Title: Haloferax volcanii pgk – phosphoglycerate kinase

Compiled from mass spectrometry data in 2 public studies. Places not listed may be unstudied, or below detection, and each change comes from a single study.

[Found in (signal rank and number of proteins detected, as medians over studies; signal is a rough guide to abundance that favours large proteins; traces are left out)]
cultured cells — rank 71 of 2200 (1 study)

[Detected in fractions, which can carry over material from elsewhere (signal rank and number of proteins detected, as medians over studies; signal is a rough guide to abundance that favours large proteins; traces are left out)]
cultured cells, soluble fraction — rank 200 of 2200 (1 study)
cultured cells, membranes — rank 400 of 2200 (1 study)